DYNC1LI1 – Dynein light intermediate chain in Felis catus [A0ABI7WZB2]

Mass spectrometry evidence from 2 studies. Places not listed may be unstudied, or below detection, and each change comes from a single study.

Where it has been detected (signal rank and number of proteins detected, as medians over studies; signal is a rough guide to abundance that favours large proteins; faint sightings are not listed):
* oocytes  #540 of 3200 (1 study)
* renal medulla  #1200 of 2400 (1 study)
* renal cortex  #1300 of 2600 (1 study)